Title: TCDM_00730 (Large ribosomal subunit protein uL4m), Trypanosoma cruzi

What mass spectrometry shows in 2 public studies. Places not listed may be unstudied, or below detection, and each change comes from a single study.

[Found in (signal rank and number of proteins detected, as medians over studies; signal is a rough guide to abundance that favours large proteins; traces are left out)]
  cultured cells | no. 1600 of 3400 (2 studies, 1200 to 2000)
  cultured cells (Trypanosoma cruzi with Rattus norvegicus) | no. 1700 of 3100 (1 study)

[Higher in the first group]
  Trypanosoma cruzi Sylvio X10 metacyclic trypomastigotes purified from culture vs Trypanosoma cruzi Sylvio X10 epimastigotes from axenic culture; metacyclic trypomastigotes vs epimastigotes: 1.7-fold (n=4)